== Rat heart 15 days after myocardial infarction compared with the day of infarction ==

Rats underwent surgery to induce myocardial infarction. Their hearts were collected either on the day of surgery or 15 days later and analysed by label-free proteomics. Over this period the acute injury gives way to inflammation resolution, scar formation and remodelling of the remaining muscle.

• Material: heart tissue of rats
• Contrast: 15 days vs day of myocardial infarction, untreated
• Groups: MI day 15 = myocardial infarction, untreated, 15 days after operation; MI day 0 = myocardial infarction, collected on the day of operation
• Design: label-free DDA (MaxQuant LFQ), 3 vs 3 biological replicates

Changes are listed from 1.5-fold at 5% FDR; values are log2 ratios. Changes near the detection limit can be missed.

Of 924 proteins compared, 132 were higher and 66 lower in “MI day 15” than in “MI day 0”.

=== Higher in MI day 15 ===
• Hp (Haptoglobin) [P06866] [+5.2, 3/3 agree]
• Prelp (Prolargin) [Q9EQP5] [+3.8, 3/3 agree]
• Kng1l1 (T-kininogen 2) [P08932] [+2.8, 3/3 agree]
• Flna [C0JPT7] [+2.6, 3/3 agree]
• Myh7 (Myosin-7) [G3V8B0] [+2.6, 3/3 agree]
• Igg-2a (Ig gamma-2A chain C region) [P20760] [+2.5, 3/3 agree]
• Igh-1a (Ig gamma-2B chain C region) [P20761] [+2.1, 3/3 agree]
• Maoa (Amine oxidase [flavin-containing] A) [P21396] [+2.1, 3/3 agree]
• Fbn1 (Fibrillin-1) [G3V9M6] [+2.1, 3/3 agree]
• Ogn (Mimecan) [D3ZVB7] [+2.1, 3/3 agree]
• Smpx (Small muscular protein) [Q925F0] [+2.0, 3/3 agree]
• Map4 (Microtubule-associated protein 4) [Q5M7W5] [+1.9, 3/3 agree]
• Rtn4 (Reticulon-4) [Q9JK11] [+1.9, 3/3 agree]
• Fbln5 (Fibulin-5) [Q9WVH8] [+1.8, 3/3 agree]
• Lum (Lumican) [P51886] [+1.8, 3/3 agree]
• Col1a2 (Collagen alpha-2(I) chain) [P02466] [+1.8, 3/3 agree]
• Sorbs2 (Sorbin and SH3 domain-containing protein 2) [O35413] [+1.7, 3/3 agree]
• Calu (Calumenin) [O35783] [+1.7, 3/3 agree]
• Map1 (T-kininogen 1) [P01048] [+1.7, 3/3 agree]
• Lama5 (Laminin subunit alpha-5) [F1MAN8] [+1.7, 3/3 agree]
• Tgm2 (Protein-glutamine gamma-glutamyltransferase 2) [Q9WVJ6] [+1.7, 3/3 agree]
• Csrp3 (Cysteine and glycine-rich protein 3) [P50463] [+1.6, 3/3 agree]
• Vim (Vimentin) [P31000] [+1.6, 3/3 agree]
• Mvp (Major vault protein) [Q62667] [+1.6, 3/3 agree]
• Crip2 (Cysteine-rich protein 2) [P36201] [+1.6, 3/3 agree]
• Fhl1 (Four and a half LIM domains protein 1) [Q9WUH4] [+1.5, 3/3 agree]
• Col1a1 (Collagen alpha-1(I) chain) [P02454] [+1.4, 3/3 agree]
• Iqgap1 [G3V7Q7] [+1.4, 3/3 agree]
• Arhgap1 (Rho GTPase activating protein 1) [D4A6C5] [+1.4, 3/3 agree]
• Septin2 (Septin-2) [Q91Y81] [+1.4, 3/3 agree]
• Gda (Guanine deaminase) [Q9WTT6] [+1.3, 3/3 agree]
• Pdlim1 (PDZ and LIM domain protein 1) [P52944] [+1.3, 3/3 agree]
• P01835 (Ig kappa chain C region, B allele) [+1.3, 3/3 agree]
• Cand1 (Cullin-associated NEDD8-dissociated protein 1) [P97536] [+1.3, 3/3 agree]
• Eef1a1 (Elongation factor 1-alpha 1) [P62630] [+1.2, 3/3 agree]
• Dcn (Decorin) [Q01129] [+1.2, 3/3 agree]
• Tkt (Transketolase) [P50137] [+1.2, 3/3 agree]
• Ahnak (AHNAK nucleoprotein) [A0A0G2JUA5] [+1.2, 3/3 agree]
• Ybx1 (Y-box-binding protein 1) [P62961] [+1.1, 3/3 agree]
• Rpn1 (Dolichyl-diphosphooligosaccharide--protein glycosyltransferase subunit 1) [P07153] [+1.1, 3/3 agree]
• Fn1 (Fibronectin) [P04937] [+1.1, 3/3 agree]
• Septin7 (Septin-7) [Q9WVC0] [+1.1, 3/3 agree]
• Anxa2 (Annexin A2) [Q07936] [+1.1, 3/3 agree]
• Ehd4 (EH-domain containing 4) [Q8R3Z7] [+1.0, 3/3 agree]
• Col6a1 (Collagen alpha-1(VI) chain) [D3ZUL3] [+1.0, 3/3 agree]
• P4hb (Protein disulfide-isomerase) [P04785] [+1.0, 3/3 agree]
• Ahcy (Adenosylhomocysteinase) [P10760] [+1.0, 3/3 agree]
• Gyg1 (Glycogenin-1) [O08730] [+1.0, 3/3 agree]
• Actn4 (Alpha-actinin-4) [Q9QXQ0] [+1.0, 3/3 agree]
• Lgals1 (Galectin-1) [P11762] [+1.0, 3/3 agree]
• Col6a2 (Collagen type VI alpha 2 chain) [F1LNH3] [+1.0, 3/3 agree]
• Hnrnpm (Heterogeneous nuclear ribonucleoprotein M) [Q62826] [+1.0, 3/3 agree]
• Cfl1 (Cofilin-1) [P45592] [+1.0, 3/3 agree]
• Dstn (Destrin) [Q7M0E3] [+1.0, 3/3 agree]
• Akr1a1 (Aldo-keto reductase family 1 member A1) [P51635] [+1.0, 3/3 agree]
• Myl9 (Myosin regulatory light polypeptide 9) [Q64122] [+1.0, 3/3 agree]
• Cav1 (Caveolin-1) [P41350] [+0.9, 3/3 agree]
• Ndufc2 (NADH dehydrogenase [ubiquinone] 1 subunit C2) [Q5PQZ9] [+0.9, 3/3 agree]
• Hpx (Hemopexin) [P20059] [+0.9, 3/3 agree]
• Hsp90aa1 (Heat shock protein HSP 90-alpha) [P82995] [+0.9, 3/3 agree]
• Stip1 (Stress-induced-phosphoprotein 1) [O35814] [+0.9, 3/3 agree]
• Hspb7 (Heat shock protein beta-7) [B5DFG4] [+0.9, 3/3 agree]
• Pgam1 (Phosphoglycerate mutase 1) [P25113] [+0.9, 3/3 agree]
• Synpo2l (Synaptopodin 2-like) [D3ZZ68] [+0.9, 3/3 agree]
• Rsu1 (Ras suppressor protein 1) [D4A8F2] [+0.9, 3/3 agree]
• Serpinh1 (Serpin H1) [P29457] [+0.8, 3/3 agree]
• Hsp90b1 (Endoplasmin) [Q66HD0] [+0.8, 3/3 agree]
• Col4a2 (Collagen type IV alpha 2 chain) [F1M6Q3] [+0.8, 3/3 agree]
• Col4a1 (Collagen type IV alpha 1 chain) [F1MA59] [+0.8, 3/3 agree]
• Lamb2 (Laminin subunit beta-2) [P15800] [+0.8, 3/3 agree]
• Fis1 (Mitochondrial fission 1 protein) [P84817] [+0.8, 3/3 agree]
• Ckb (Creatine kinase B-type) [P07335] [+0.8, 3/3 agree]
• Lmcd1 (LIM and cysteine-rich domains protein 1) [Q6AYF2] [+0.8, 3/3 agree]
• Anxa1 (Annexin A1) [P07150] [+0.8, 3/3 agree]
• Rlc-a (Myosin regulatory light chain RLC-A) [P13832] [+0.8, 3/3 agree]
• Myl6 (Myosin light polypeptide 6) [Q64119] [+0.8, 3/3 agree]
• Lmna (Prelamin-A/C) [P48679] [+0.8, 3/3 agree]
• Ddx3y [A0A0G2K719] [+0.8, 3/3 agree]
• Anxa5 (Annexin A5) [P14668] [+0.8, 3/3 agree]
• Dctn2 (Dynactin subunit 2) [Q6AYH5] [+0.8, 3/3 agree]
• Ppp1r12b (Protein phosphatase 1 regulatory subunit) [D3ZIC4] [+0.8, 3/3 agree]
• Flnc (Filamin-C) [D3ZHA0] [+0.7, 3/3 agree]
• Klhl41 (Kelch-like protein 41) [Q9ER30] [+0.7, 3/3 agree]
• Slmap (Sarcolemmal membrane-associated protein) [P0C219] [+0.7, 3/3 agree]
• Hnrnpu (Heterogeneous nuclear ribonucleoprotein U) [Q6IMY8] [+0.7, 3/3 agree]
• Ywhab (14-3-3 protein beta/alpha) [P35213] [+0.7, 3/3 agree]
• Cpq (Carboxypeptidase Q) [Q6IRK9] [+0.7, 3/3 agree]
• Tuba1b (Tubulin alpha-1B chain) [Q6P9V9] [+0.7, 3/3 agree]
• Tagln2 (Transgelin-2) [Q5XFX0] [+0.7, 3/3 agree]
• Dpysl2 (Dihydropyrimidinase-related protein 2) [P47942] [+0.7, 3/3 agree]
• Hspb2 (Heat shock protein beta-2) [O35878] [+0.7, 3/3 agree]
• Anxa4 (Annexin A4) [P55260] [+0.7, 3/3 agree]
• Rhoa (Transforming protein RhoA) [P61589] [+0.7, 3/3 agree]
• Pgd (6-phosphogluconate dehydrogenase, decarboxylating) [P85968] [+0.7, 3/3 agree]
• Ehd1 (EH domain-containing protein 1) [Q641Z6] [+0.7, 3/3 agree]
• Pdia6 (Protein disulfide-isomerase A6) [Q63081] [+0.7, 3/3 agree]
• Pdia3 (Protein disulfide-isomerase A3) [P11598] [+0.7, 3/3 agree]
• Unc45b (Protein unc-45 homolog B) [D4A8U9] [+0.7, 3/3 agree]
• Cyb5r3 (NADH-cytochrome b5 reductase 3) [P20070] [+0.7, 3/3 agree]
• Gpx3 (Glutathione peroxidase 3) [P23764] [+0.7, 3/3 agree]
• Pafah1b2 (Platelet-activating factor acetylhydrolase IB subunit alpha2) [O35264] [+0.6, 3/3 agree]
• Pdlim5 (PDZ and LIM domain protein 5) [Q62920] [+0.6, 3/3 agree]
• Pfn1 (Profilin-1) [P62963] [+0.6, 3/3 agree]
• Pnp (Purine nucleoside phosphorylase) [P85973] [+0.6, 3/3 agree]
• Cfl2 (Cofilin 2) [M0RC65] [+0.6, 3/3 agree]
• Myh9 (Myosin-9) [Q62812] [+0.6, 3/3 agree]
• Fkbp1a (Peptidyl-prolyl cis-trans isomerase FKBP1A) [Q62658] [+0.6, 3/3 agree]

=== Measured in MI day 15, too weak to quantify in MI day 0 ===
• Bgn (Biglycan) [P47853] [3/3 replicates]
• Postn (Periostin) [A0A097BW25] [3/3 replicates]
• Txn (Thioredoxin) [P11232] [3/3 replicates]
• Aspn [Q5XIH1] [3/3 replicates]
• Reep5 (Receptor expression-enhancing protein 5) [B2RZ37] [3/3 replicates]
• Hmgb1 (High mobility group protein B1) [P63159] [3/3 replicates]
• Csrp1 (Cysteine and glycine-rich protein 1) [P47875] [3/3 replicates]
• Nrap (Nebulin-related anchoring protein) [D3Z802] [3/3 replicates]
• P20767 (Ig lambda-2 chain C region) [3/3 replicates]
• Dpt (Dermatopontin) [B2RZ77] [3/3 replicates]
• Ncam1 (Neural cell adhesion molecule 1) [P13596] [3/3 replicates]
• Myh10 (Myosin-10) [Q9JLT0] [3/3 replicates]
• Ptma (Prothymosin alpha) [P06302] [3/3 replicates]
• Xirp2 (Xin actin-binding repeat containing 2) [F1LMC2] [3/3 replicates]
• Mfap5 (Microfibril associated protein 5) [D3ZJB1] [3/3 replicates]
• Pls3 (Plastin-3) [Q63598] [3/3 replicates]
• Nppa (Natriuretic peptides A) [P01161] [3/3 replicates]
• Orm1 (Alpha-1-acid glycoprotein) [P02764] [3/3 replicates]
• Dpysl3 (Dihydropyrimidinase-related protein 3) [Q62952] [3/3 replicates]
• Cstb (Cystatin-B) [P01041] [3/3 replicates]
• Hspb8 (Heat shock protein beta-8) [Q9EPX0] [3/3 replicates]
• Col18a1 (Collagen type XVIII alpha 1 chain) [F1LR02] [3/3 replicates]
• P20759 (Ig gamma-1 chain C region) [3/3 replicates]
• Snd1 (Staphylococcal nuclease domain-containing protein 1) [Q66X93] [3/3 replicates]
• Ptgis (Prostacyclin synthase) [Q62969] [3/3 replicates]

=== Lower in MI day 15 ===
• Plg (Plasminogen) [Q01177] [-1.3, 3/3 agree]
• Crat (Carnitine O-acetyltransferase) [Q704S8] [-1.2, 3/3 agree]
• Adssl1 (Adenylosuccinate synthetase isozyme 1) [M0R629] [-1.2, 3/3 agree]
• Pccb [Q68FZ8] [-1.1, 3/3 agree]
• Hadh (Hydroxyacyl-coenzyme A dehydrogenase, mitochondrial) [Q9WVK7] [-1.0, 3/3 agree]
• Acot2/Acot1 (Acyl-coenzyme A thioesterase 2, mitochondrial) [O55171] [-1.0, 3/3 agree]
• Fgb (Fibrinogen beta chain) [P14480] [-1.0, 3/3 agree]
• Tmem126a (Transmembrane protein 126A) [Q5HZA9] [-1.0, 3/3 agree]
• Fga (Fibrinogen alpha chain) [P06399] [-0.9, 3/3 agree]
• Mylk3 (Myosin light chain kinase 3) [E9PT87] [-0.9, 3/3 agree]
• Decr1 (2,4-dienoyl-CoA reductase [(3E)-enoyl-CoA-producing], mitochondrial) [Q64591] [-0.9, 3/3 agree]
• Pcca (Propionyl-CoA carboxylase alpha chain, mitochondrial) [P14882] [-0.9, 3/3 agree]
• Macrod1 (ADP-ribose glycohydrolase MACROD1) [Q8K4G6] [-0.9, 3/3 agree]
• Hadhb (Trifunctional enzyme subunit beta, mitochondrial) [Q60587] [-0.9, 3/3 agree]
• Acadvl (Very long-chain specific acyl-CoA dehydrogenase, mitochondrial) [P45953] [-0.9, 3/3 agree]
• Acss1 (Acetyl-coenzyme A synthetase) [D3ZZN3] [-0.9, 3/3 agree]
• A1i3 (Alpha-1-inhibitor 3) [P14046] [-0.9, 3/3 agree]
• Tmem65 [F1LQZ0] [-0.9, 3/3 agree]
• Acsf2 (Medium-chain acyl-CoA ligase ACSF2, mitochondrial) [Q499N5] [-0.9, 3/3 agree]
• A0A0G2JVQ1 [-0.9, 3/3 agree]
• Hadha (Trifunctional enzyme subunit alpha, mitochondrial) [Q64428] [-0.8, 3/3 agree]
• Mtch2 (Mitochondrial carrier 2) [A0A0G2K459] [-0.8, 3/3 agree]
• Mmut (Methylmalonyl-CoA mutase, mitochondrial) [D3ZKG1] [-0.8, 3/3 agree]
• Fgg (Fibrinogen gamma chain) [P02680] [-0.8, 3/3 agree]
• Ca1 (Carbonic anhydrase 1) [B0BNN3] [-0.8, 3/3 agree]
• Acsl1 (Long-chain-fatty-acid--CoA ligase 1) [P18163] [-0.8, 3/3 agree]
• Fhl2 (Four and a half LIM domains protein 2) [O35115] [-0.8, 3/3 agree]
• Pdk1 ([Pyruvate dehydrogenase (acetyl-transferring)] kinase isozyme 1, mitochondrial) [Q63065] [-0.8, 3/3 agree]
• Cpt2 (Carnitine O-palmitoyltransferase 2, mitochondrial) [P18886] [-0.8, 3/3 agree]
• Hhatl (Hedgehog acyltransferase-like) [D4A9P9] [-0.8, 3/3 agree]
• Ech1 (Delta(3,5)-Delta(2,4)-dienoyl-CoA isomerase, mitochondrial) [Q62651] [-0.7, 3/3 agree]
• Bcat2 (Branched-chain-amino-acid aminotransferase, mitochondrial) [O35854] [-0.7, 3/3 agree]
• Ndufb6 [D3ZZ21] [-0.7, 3/3 agree]
• Acaa2 (3-ketoacyl-CoA thiolase, mitochondrial) [P13437] [-0.7, 3/3 agree]
• Ugp2 (UTP--glucose-1-phosphate uridylyltransferase) [Q4V8I9] [-0.7, 3/3 agree]
• Coq8a (Atypical kinase COQ8A, mitochondrial) [Q5BJQ0] [-0.7, 3/3 agree]
• Acadm (Medium-chain specific acyl-CoA dehydrogenase, mitochondrial) [P08503] [-0.7, 3/3 agree]
• Kyat3 (Kynurenine--oxoglutarate transaminase 3) [Q58FK9] [-0.7, 3/3 agree]
• Sdhb (Succinate dehydrogenase [ubiquinone] iron-sulfur subunit, mitochondrial) [P21913] [-0.7, 3/3 agree]
• Eno3 (Beta-enolase) [P15429] [-0.7, 3/3 agree]
• Slc25a11 (Mitochondrial 2-oxoglutarate/malate carrier protein) [P97700] [-0.7, 3/3 agree]
• Eci1 (Enoyl-CoA delta isomerase 1, mitochondrial) [P23965] [-0.7, 3/3 agree]
• Uqcrq (Cytochrome b-c1 complex subunit 8) [Q7TQ16] [-0.7, 3/3 agree]
• Coq7 (NADPH-dependent 3-demethoxyubiquinone 3-hydroxylase, mitochondrial) [Q63619] [-0.7, 3/3 agree]
• Coq6 (Ubiquinone biosynthesis monooxygenase COQ6, mitochondrial) [Q68FU7] [-0.7, 3/3 agree]
• Ndufb10 (NADH dehydrogenase [ubiquinone] 1 beta subcomplex subunit 10) [D4A0T0] [-0.6, 3/3 agree]
• Coq9 (Ubiquinone biosynthesis protein COQ9, mitochondrial) [Q68FT1] [-0.6, 3/3 agree]
• Phb1 (Prohibitin 1) [P67779] [-0.6, 3/3 agree]
• Mt-co2 (Cytochrome c oxidase subunit 2) [P00406] [-0.6, 3/3 agree]
• Hba1 (Hemoglobin subunit alpha-1/2) [P01946] [-0.6, 3/3 agree]
• Cox5b (Cytochrome c oxidase subunit 5B, mitochondrial) [P12075] [-0.6, 3/3 agree]
• Fabp3 (Fatty acid-binding protein, heart) [P07483] [-0.6, 3/3 agree]
• Hbb (Hemoglobin subunit beta-1) [P02091] [-0.6, 3/3 agree]
• Phb2 (Prohibitin-2) [Q5XIH7] [-0.6, 3/3 agree]
• Nipsnap2 (Glioblastoma amplified sequence) [Q5RK08] [-0.6, 3/3 agree]
• Ckmt2 (Creatine kinase S-type, mitochondrial) [P09605] [-0.6, 3/3 agree]
• Atp5pb (ATP synthase peripheral stalk subunit b, mitochondrial) [P19511] [-0.6, 3/3 agree]
• Hsd17b10 (3-hydroxyacyl-CoA dehydrogenase type-2) [O70351] [-0.6, 3/3 agree]
• P11517 (Hemoglobin subunit beta-2) [-0.6, 3/3 agree]
• Aldh6a1 (Methylmalonate-semialdehyde/malonate-semialdehyde dehydrogenase [acylating], mitochondrial) [Q02253] [-0.6, 3/3 agree]
• Ndufs1 (NADH-ubiquinone oxidoreductase 75 kDa subunit, mitochondrial) [Q66HF1] [-0.6, 3/3 agree]

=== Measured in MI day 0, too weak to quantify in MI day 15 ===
• S100a9 (Protein S100-A9) [P50116] [3/3 replicates]
• Lgals5 (Galectin-5) [P47967] [3/3 replicates]
• Atp1a2/Atp1a3 (Sodium/potassium-transporting ATPase subunit alpha-2) [P06686] [3/3 replicates]
• Mpo (Myeloperoxidase) [A0A0G2K1A2] [3/3 replicates]
• Pdk4 ([Pyruvate dehydrogenase (acetyl-transferring)] kinase isozyme 4, mitochondrial) [O54937] [3/3 replicates]

Extracellular matrix and scar proteins rise by day 15, including prolargin, lumican, mimecan, type I collagen, fibronectin, periostin and biglycan, as do the acute-phase protein haptoglobin and immunoglobulin chains. Neutrophil proteins (S100-A9, myeloperoxidase) were detected only on the day of infarction, and fatty acid oxidation enzymes (Cpt2, Acadvl, Hadha, Hadhb) are lower at day 15. Fibrinogen chains, plasminogen, hemoglobin and carbonic anhydrase 1 are also lower, which partly reflects differences in blood content of the fresh infarct rather than changes in heart cells.